## Ribosome biogenesis protein NSA2 homolog (A0A0D9SAW6), Chlorocebus sabaeus

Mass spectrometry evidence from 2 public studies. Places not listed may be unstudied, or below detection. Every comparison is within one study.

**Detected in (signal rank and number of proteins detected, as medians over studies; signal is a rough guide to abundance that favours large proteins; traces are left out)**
COS-7 cells [no. 1600 of 7900 (1 study)]
Vero E6 cells (Chlorocebus sabaeus with Severe acute respiratory syndrome coronavirus 2) [no. 2000 of 6100 (1 study)]
Vero E6 cells [no. 2100 of 6100 (1 study)]